Metabolites identified by LC-MS/MS in pooled tissues of Forsythia viridissima

Forsythia viridissima, the greenstem forsythia, is an East Asian shrub of the olive family (Oleaceae). Its relatives are used in traditional medicine and are known for lignans and phenylethanoid glycosides. Extracts from several tissues were combined into one reference sample, and compounds were named by matching their fragment spectra to reference libraries.

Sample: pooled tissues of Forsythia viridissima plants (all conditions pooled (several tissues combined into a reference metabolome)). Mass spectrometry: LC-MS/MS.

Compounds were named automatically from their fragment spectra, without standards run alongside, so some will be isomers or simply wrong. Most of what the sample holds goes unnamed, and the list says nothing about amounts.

* 2-Isopropylmalic acid
* 3-O-Feruloylquinic acid
* 5'-Methylthioadenosine
* Adenine
* Arctigenin
* Caffeoylquinic acid
* Chlorogenic acid
* Choline
* Citramalic acid
* Dehydroascorbic acid
* Feruloyl malate
* Glutamic acid
* Guanosine
* Loliolide
* Malic acid
* N-Acetylphenylalanine
* N6-Threonylcarbamoyladenosine
* Nicotinamide riboside
* Pantothenic acid
* Phenylalanine
* Pinoresinol
* Quinic acid
* Sinapic acid
* Syringaldehyde
* Tryptophan

The lignans arctigenin and pinoresinol, which are characteristic of Forsythia, were identified. So were several hydroxycinnamic acid conjugates (chlorogenic acid, 3-O-feruloylquinic acid, feruloyl malate) and the lignin-related phenolics sinapic acid and syringaldehyde. Names come from spectral matching alone, so positional isomers such as the different caffeoylquinic acids may not be told apart.